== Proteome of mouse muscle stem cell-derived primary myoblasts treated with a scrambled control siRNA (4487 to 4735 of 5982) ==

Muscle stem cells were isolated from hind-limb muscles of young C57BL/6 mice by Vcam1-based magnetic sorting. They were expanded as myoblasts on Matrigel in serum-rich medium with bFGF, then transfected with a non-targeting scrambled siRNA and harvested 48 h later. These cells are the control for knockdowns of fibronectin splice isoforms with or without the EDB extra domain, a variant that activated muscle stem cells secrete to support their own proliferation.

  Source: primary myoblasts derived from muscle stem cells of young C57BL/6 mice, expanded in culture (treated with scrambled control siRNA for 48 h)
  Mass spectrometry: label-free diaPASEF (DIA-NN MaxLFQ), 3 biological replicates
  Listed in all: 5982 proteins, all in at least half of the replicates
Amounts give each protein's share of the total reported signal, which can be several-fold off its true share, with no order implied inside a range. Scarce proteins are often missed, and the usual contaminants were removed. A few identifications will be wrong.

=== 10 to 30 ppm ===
  2310022A10Rik – RIKEN cDNA 2310022A10 gene [A0A0R4J2B5]
  Aagab – Alpha- and gamma-adaptin-binding protein p34 [Q8R2R3]
  Abcc1 – Multidrug resistance-associated protein 1 [O35379]
  Adar – Double-stranded RNA-specific adenosine deaminase [Q99MU3]
  Adprm – Manganese-dependent ADP-ribose/CDP-alcohol diphosphatase [Q99KS6]
  Adss1 – Adenylosuccinate synthetase isozyme 1 [P28650]
  Alkbh6 – Probable RNA/DNA demethylase ALKBH6 [Q8K2U2]
  Antxr1 – Anthrax toxin receptor 1 [Q9CZ52]
  Aptx – Aprataxin [Q7TQC5]
  Arb2a – Cotranscriptional regulator ARB2A [Q3TNH5]
  Arfgef1 – Brefeldin A-inhibited guanine nucleotide-exchange protein 1 [G3X9K3]
  Arhgap12 – Rho GTPase-activating protein 12 [Q8C0D4]
  Arhgef19 – Rho guanine nucleotide exchange factor 19 [Q8BWA8]
  Arid1b – AT-rich interactive domain-containing protein 1B [E9Q4N7]
  Arih2 – E3 ubiquitin-protein ligase ARIH2 [Q9Z1K6]
  Asb6 – Ankyrin repeat and SOCS box protein 6 [Q91ZU1]
  Ascc1 – Activating signal cointegrator 1 complex subunit 1 [Q9D8Z1]
  Asf1a – Histone chaperone ASF1A [Q9CQE6]
  Atp2c1 – Calcium-transporting ATPase type 2C member 1 [Q80XR2]
  Atp6v1f – V-type proton ATPase subunit F [Q9D1K2]
  Atp9b – Probable phospholipid-transporting ATPase IIB [P98195]
  Atxn3 – Ataxin-3 [Q9CVD2]
  Aurkb – Aurora kinase B [O70126]
  B4gat1 – Beta-1,4-glucuronyltransferase 1 [Q8BWP8]
  Birc5 – Baculoviral IAP repeat-containing protein 5 [O70201]
  Bloc1s3 – Biogenesis of lysosome-related organelles complex 1 subunit 3 [Q5U5M8]
  Bmp2k – BMP-2-inducible protein kinase [Q91Z96]
  Bola3 – BolA-like protein 3 [Q8CEI1]
  Ccdc12 – Coiled-coil domain-containing protein 12 [Q8R344]
  Ccdc134 – Coiled-coil domain-containing protein 134 [Q8C7V8]
  Ccdc141 – Coiled-coil domain-containing protein 141 [E9Q8Q6]
  Ccnb1 – G2/mitotic-specific cyclin-B1 [P24860]
  Ccz1 – Vacuolar fusion protein CCZ1 homolog [Q8C1Y8]
  Cd109 – CD109 antigen [Q8R422]
  Cdc20 – Cell division cycle protein 20 homolog [Q9JJ66]
  Cdk12 – Cyclin-dependent kinase 12 [Q14AX6]
  Cemip2 – Cell surface hyaluronidase [Q5FWI3]
  Cep131 – Centrosomal protein of 131 kDa [Q62036]
  Cfap298 – Cilia- and flagella-associated protein 298 [Q8BL95]
  Cfap418 – Cilia- and flagella-associated protein 418 [Q3UJP5]
  Cic – Protein capicua homolog [Q924A2]
  Coq5 – 2-methoxy-6-polyprenyl-1,4-benzoquinol methylase, mitochondrial [Q9CXI0]
  Coq6 – Ubiquinone biosynthesis monooxygenase COQ6, mitochondrial [Q8R1S0]
  Cradd – Death domain-containing protein CRADD [O88843]
  Csad – Cysteine sulfinic acid decarboxylase [Q9DBE0]
  Cst3 – Cystatin-C [P21460]
  Ctu2 – Cytoplasmic tRNA 2-thiolation protein 2 [Q3U308]
  Cyp20a1 – Cytochrome P450 20A1 [Q8BKE6]
  Cyth2 – Cytohesin-2 [P63034]
  Dapk2 – Death-associated protein kinase 2 [Q8VDF3]
  Dctpp1 – dCTP pyrophosphatase 1 [Q9QY93]
  Ddx59 – Probable ATP-dependent RNA helicase DDX59 [Q9DBN9]
  Dennd2b – DENN domain-containing protein 2B [Q924W7]
  Dgke – Diacylglycerol kinase epsilon [Q9R1C6]
  Dhx37 – RNA helicase [Q6NZL1]
  Dhx57 – Putative ATP-dependent RNA helicase DHX57 [Q6P5D3]
  Diaph2 – Protein diaphanous homolog 2 [O70566]
  Dicer1 – Endoribonuclease Dicer [F8VQ54]
  Dmac2l – ATP synthase subunit s, mitochondrial [Q9CRA7]
  Dnal1 – Dynein axonemal light chain 1 [Q05A62]
  Dnttip1 – Deoxynucleotidyltransferase terminal-interacting protein 1 [Q99LB0]
  Dph6 – Diphthine--ammonia ligase [Q9CQ28]
  Dusp10 – Dual specificity protein phosphatase 10 [Q9ESS0]
  Dvl3 – Segment polarity protein dishevelled homolog DVL-3 [Q61062]
  Dysf – Dysferlin [Q9ESD7]
  Eapp – E2F-associated phosphoprotein [Q5BU09]
  Ecm1 – Extracellular matrix protein 1 [Q61508]
  Emc10 – ER membrane protein complex subunit 10 [Q3TAS6]
  Eml4 – Echinoderm microtubule-associated protein-like 4 [Q3UMY5]
  Epn2 – Epsin-2 [Q8CHU3]
  Ercc4 – DNA repair endonuclease XPF [Q9QZD4]
  Ercc5 – Excision repair cross-complementing rodent repair deficiency, complementation group 5 [E9QM61]
  Ext2 – Exostosin-2 [P70428]
  Extl2 – Exostosin-like 2 [Q9ES89]
  Fads2 – Acyl-CoA 6-desaturase [Q9Z0R9]
  Fam107b – Protein FAM107B [Q3TGF2]
  Farp1 – FERM, ARHGEF and pleckstrin domain-containing protein 1 [F8VPU2]
  Fbxo38 – F-box only protein 38 [Q8BMI0]
  Fbxw9 – F-box and WD-40 domain protein 9 [F8VPX2]
  Fgfr1 – Fibroblast growth factor receptor 1 [P16092]
  Flcn – Folliculin [Q8QZS3]
  Fndc3b – Fibronectin type III domain-containing protein 3B [Q6NWW9]
  Focad – Focadhesin [A2AKG8]
  Fpgs – Folylpolyglutamate synthase, mitochondrial [P48760]
  Fut11 – GDP-fucose protein O-fucosyltransferase 4 [Q8BHC9]
  Fyn – Tyrosine-protein kinase Fyn [P39688]
  Galc – Galactocerebrosidase [P54818]
  Galnt7 – N-acetylgalactosaminyltransferase 7 [Q80VA0]
  Gbp6 – Guanylate-binding protein 6 [A0A0G2JDV3]
  Gbp8 – Guanylate-binding protein 8 [Q2V6D6]
  Gga1 – ADP-ribosylation factor-binding protein GGA1 [Q8R0H9]
  Gja1 – Gap junction alpha-1 protein [P23242]
  Grpel2 – GrpE protein homolog 2, mitochondrial [O88396]
  Gtf2f1 – General transcription factor IIF subunit 1 [Q3THK3]
  Gtf2h4 – General transcription factor IIH subunit 4 [O70422]
  Higd2a – HIG1 domain family member 2A [Q9CQJ1]
  Hsdl1 – Inactive hydroxysteroid dehydrogenase-like protein 1 [Q8BTX9]
  Htra2 – Serine protease HTRA2, mitochondrial [Q9JIY5]
  Ier3ip1 – Immediate early response 3-interacting protein 1 [Q9CR20]
  Ifrd1 – Interferon-related developmental regulator 1 [P19182]
  Ift140 – Intraflagellar transport protein 140 homolog [E9PY46]
  Incenp – Inner centromere protein [Q9WU62]
  Ints10 – Integrator complex subunit 10 [Q8K2A7]
  Ints8 – Integrator complex subunit 8 [Q80V86]
  Irf3 – Interferon regulatory factor 3 [P70671]
  Itgb1bp2 – Integrin beta-1-binding protein 2 [Q9R000]
  Jund – Transcription factor JunD [P15066]
  Kdm1b – Lysine-specific histone demethylase 1B [Q8CIG3]
  Keap1 – Kelch-like ECH-associated protein 1 [Q9Z2X8]
  Kif1c – Kinesin-like protein KIF1C [O35071]
  Kmt2d – Histone-lysine N-methyltransferase 2D [Q6PDK2]
  Kyat1 – Kynurenine--oxoglutarate transaminase 1 [Q8BTY1]
  Laptm4a – Lysosomal-associated transmembrane protein 4A [Q60961]
  Lyplal1 – Lysophospholipase-like protein 1 [Q3UFF7]
  Lyrm7 – Complex III assembly factor LYRM7 [Q9DA03]
  Manba – Beta-mannosidase [A0A0R4J092]
  Mapk10 – Mitogen-activated protein kinase 10 [Q61831]
  Marf1 – Meiosis regulator and mRNA stability factor 1 [Q8BJ34]
  Maz – Myc-associated zinc finger protein [P56671]
  Mcam – Cell surface glycoprotein MUC18 [Q8R2Y2]
  Med27 – Mediator of RNA polymerase II transcription subunit 27 [Q9DB40]
  Megf8 – Multiple epidermal growth factor-like domains protein 8 [P60882]
  Mex3c – RNA-binding E3 ubiquitin-protein ligase MEX3C [Q05A36]
  Mfsd10 – Major facilitator superfamily domain-containing protein 10 [Q9D2V8]
  Mndal – Myeloid cell nuclear differentiation antigen-like protein [D0QMC3]
  Mpc1 – Mitochondrial pyruvate carrier 1 [P63030]
  Mphosph8 – M-phase phosphoprotein 8 [Q3TYA6]
  Mtnd5 – NADH-ubiquinone oxidoreductase chain 5 [P03921]
  Mtpap – Poly(A) RNA polymerase, mitochondrial [Q9D0D3]
  Mtres1 – Mitochondrial transcription rescue factor 1 [Q9CQF4]
  Mvb12b – Multivesicular body subunit 12B [Q6KAU4]
  Myh8 – Myosin-8 [P13542]
  Nab2 – NGFI-A-binding protein 2 [Q61127]
  Nanp – N-acylneuraminate-9-phosphatase [Q9CPT3]
  Ncoa7 – Nuclear receptor coactivator 7 [Q6DFV7]
  Nherf2 – Na(+)/H(+) exchange regulatory cofactor NHE-RF [A0A0R4IZX2]
  Nme7 – Nucleoside diphosphate kinase homolog 7 [Q9QXL8]
  Noa1 – Nitric oxide-associated protein 1 [Q9JJG9]
  Notch1 – Neurogenic locus notch homolog protein 1 [Q01705]
  Nsun5 – 28S rRNA (cytosine-C(5))-methyltransferase [Q8K4F6]
  Nudt16 – U8 snoRNA-decapping enzyme [Q6P3D0]
  Oxnad1 – Oxidoreductase NAD-binding domain-containing protein 1 [Q8VE38]
  Pard3 – Partitioning defective 3 homolog [Q99NH2]
  Parp12 – Protein mono-ADP-ribosyltransferase PARP12 [Q8BZ20]
  Pax7/Pax3 – Paired box protein Pax-7 [P47239]
  Pcdhgc3 – Protocadherin gamma C3 [Q91XX1]
  Pdzd8 – PDZ domain-containing protein 8 [B9EJ80]
  Pex3 – Peroxisomal biogenesis factor 3 [Q9QXY9]
  Pias4 – E3 SUMO-protein ligase PIAS4 [Q9JM05]
  Pik3r2 – Phosphatidylinositol 3-kinase regulatory subunit beta [O08908]
  Pikfyve – 1-phosphatidylinositol 3-phosphate 5-kinase [Q9Z1T6]
  Pip4k2a – Phosphatidylinositol 5-phosphate 4-kinase type-2 alpha [O70172]
  Pip5k1a – Phosphatidylinositol 4-phosphate 5-kinase type-1 alpha [P70182]
  Plekhf2 – Pleckstrin homology domain-containing family F member 2 [Q91WB4]
  Plekho2 – Pleckstrin homology domain-containing family O member 2 [Q8K124]
  Pole – DNA polymerase epsilon catalytic subunit A [Q9WVF7]
  Ppip5k2 – Inositol hexakisphosphate and diphosphoinositol-pentakisphosphate kinase 2 [Q6ZQB6]
  Ppp2r3a – 3222402P14Rik protein [B2RXC8]
  Ppp2r5b – Serine/threonine-protein phosphatase 2A 56 kDa regulatory subunit beta isoform [Q6PD28]
  Prdm2 – PR domain containing 2, with ZNF domain [A2A7B5]
  Prepl – Prolyl endopeptidase-like [Q8C167]
  Psrc1 – Proline/serine-rich coiled-coil protein 1 [Q9D0P7]
  Ptprk – Receptor-type tyrosine-protein phosphatase kappa [P35822]
  Ptrh1 – Probable peptidyl-tRNA hydrolase [Q8BW00]
  Pus3 – tRNA pseudouridine(38/39) synthase [Q9JI38]
  Pxdn – Peroxidasin homolog [Q3UQ28]
  Q91WD4 – UPF0415 protein C7orf25 homolog
  Q9CRC3 – UPF0235 protein C15orf40 homolog
  Rb1cc1 – RB1-inducible coiled-coil protein 1 [Q9ESK9]
  Rbm20 – RNA-binding protein 20 [Q3UQS8]
  Rbm27 – RNA-binding protein 27 [Q5SFM8]
  Rbsn – Rabenosyn-5 [Q80Y56]
  Rilpl1 – RILP-like protein 1 [Q9JJC6]
  Rnf121 – E3 ubiquitin ligase Rnf121 [Q8R1Z9]
  Rnf40 – E3 ubiquitin-protein ligase BRE1B [Q3U319]
  Robo1 – Roundabout homolog 1 [O89026]
  Romo1 – Reactive oxygen species modulator 1 [P60603]
  Rpf1 – Ribosome production factor 1 [Q7TND5]
  Rpusd4 – Pseudouridylate synthase RPUSD4, mitochondrial [Q9CWX4]
  Safb2 – Scaffold attachment factor B2 [Q80YR5]
  Sap130 – Histone deacetylase complex subunit SAP130 [Q8BIH0]
  Sdad1 – Protein SDA1 homolog [Q80UZ2]
  Selenon – Selenoprotein N [D3Z2R5]
  Sh3pxd2a – SH3 and PX domain-containing protein 2A [O89032]
  Sinhcaf – SIN3-HDAC complex-associated factor [Q8C8M1]
  Sipa1 – Signal-induced proliferation-associated protein 1 [P46062]
  Slain2 – SLAIN motif-containing protein 2 [Q8CI08]
  Slc12a7 – Solute carrier family 12 member 7 [Q9WVL3]
  Slc5a3 – Sodium/myo-inositol cotransporter [Q9JKZ2]
  Slc9a9 – Sodium/hydrogen exchanger 9 [Q8BZ00]
  Smap – Small acidic protein [Q9R0P4]
  Smim20 – Small integral membrane protein 20 [D3Z7Q2]
  Smpdl3a – Cyclic GMP-AMP phosphodiesterase SMPDL3A [P70158]
  Sord – Sorbitol dehydrogenase [Q64442]
  Sos1 – Son of sevenless homolog 1 [Q62245]
  Sp1 – Transcription factor Sp1 [O89090]
  Spry2 – Protein sprouty homolog 2 [Q9QXV8]
  Srgap2 – SLIT-ROBO Rho GTPase-activating protein 2 [Q91Z67]
  Ssna1 – Microtubule nucleation factor SSNA1 [Q9JJ94]
  Stat5b – Signal transducer and activator of transcription 5B [P42232]
  Stim1 – Stromal interaction molecule 1 [P70302]
  Stx18 – Syntaxin-18 [Q8VDS8]
  Stx6 – Syntaxin-6 [Q9JKK1]
  Taf6 – Transcription initiation factor TFIID subunit 6 [Q62311]
  Taf9 – Transcription initiation factor TFIID subunit 9 [Q8VI33]
  Tcaf1 – TRPM8 channel-associated factor 1 [Q8BNE1]
  Tcf3 – Transcription factor E2-alpha [P15806]
  Tdp1 – Tyrosyl-DNA phosphodiesterase 1 [Q8BJ37]
  Tdrd7 – Tudor domain-containing protein 7 [Q8K1H1]
  Tep1 – Telomerase protein component 1 [P97499]
  Terf2ip – Telomeric repeat-binding factor 2-interacting protein 1 [Q91VL8]
  Tiam2 – Rho guanine nucleotide exchange factor TIAM2 [Q6ZPF3]
  Timeless – Protein timeless homolog [Q9R1X4]
  Tmf1 – TATA element modulatory factor [B9EKI3]
  Tnip1 – TNFAIP3-interacting protein 1 [Q9WUU8]
  Top3b – DNA topoisomerase 3-beta-1 [Q9Z321]
  Trim55 – Tripartite motif-containing 55 [G3X8Y1]
  Trip4 – Activating signal cointegrator 1 [Q9QXN3]
  Trmu – Mitochondrial tRNA-specific 2-thiouridylase 1 [Q9DAT5]
  Ttc28 – Tetratricopeptide repeat protein 28 [Q80XJ3]
  Ttpal – Alpha-tocopherol transfer protein-like [Q9D3D0]
  Tysnd1 – Peroxisomal leader peptide-processing protease [Q9DBA6]
  Tyw3 – tRNA wybutosine-synthesizing protein 3 homolog [Q8BSA9]
  Ubash3b – Ubiquitin-associated and SH3 domain-containing protein B [Q8BGG7]
  Ube2e2/Ube2e3/Ube2e1 – Ubiquitin-conjugating enzyme E2 E2 [Q91W82]
  Ube2j1 – Ubiquitin-conjugating enzyme E2 J1 [Q9JJZ4]
  Ubxn6 – UBX domain-containing protein 6 [Q99PL6]
  Uevld – Ubiquitin-conjugating enzyme E2 variant 3 [Q3U1V6]
  Unc5b – Netrin receptor UNC5B [Q8K1S3]
  Uqcc1 – Ubiquinol-cytochrome c reductase complex assembly factor 1 [Q9CWU6]
  Uri1 – Unconventional prefoldin RPB5 interactor [Q3TLD5]
  Usp22 – Ubiquitin carboxyl-terminal hydrolase 22 [Q5DU02]
  Vamp3/Vamp2 – Vesicle-associated membrane protein 3 [P63024]
  Vav3 – Guanine nucleotide exchange factor VAV3 [Q9R0C8]
  Vps18 – Vacuolar protein sorting-associated protein 18 homolog [Q8R307]
  Wdr81 – WD repeat-containing protein 81 [Q5ND34]
  Xiap – E3 ubiquitin-protein ligase XIAP [Q60989]
  Xylt2 – Xylosyltransferase 2 [Q9EPL0]
  Yeats4 – YEATS domain-containing protein 4 [Q9CR11]
  Yes1 – Tyrosine-protein kinase Yes [Q04736]
  Yipf6 – Protein YIPF6 [Q8BR70]
  Ythdf1 – YTH domain-containing family protein 1 [P59326]
  Yy1 – Transcriptional repressor protein YY1 [Q00899]
  Zbtb7a – Zinc finger and BTB domain-containing protein 7A [O88939]
  Zfp266 – Zinc finger protein 266 [E9Q2S7]
  Zfp91 – E3 ubiquitin-protein ligase ZFP91 [Q62511]
  Zgpat – Zinc finger CCCH-type with G patch domain-containing protein [Q8VDM1]
  Zmat3 – Zinc finger matrin type 3 [B9EI21]
  Znf346 – Zinc finger protein 346 [Q9R0B7]